**ARHGEF18 (Uncharacterized protein) in Gallus gallus**

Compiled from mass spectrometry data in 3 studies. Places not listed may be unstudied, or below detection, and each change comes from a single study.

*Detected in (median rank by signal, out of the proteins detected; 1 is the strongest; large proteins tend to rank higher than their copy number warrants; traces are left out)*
• midbrain  no. 2900 of 5800 (1 study)
• DT40 cells  no. 3200 of 6100 (1 study)
• bursa of Fabricius (Gallus gallus with Reticuloendotheliosis virus)  no. 3700 of 5600 (1 study)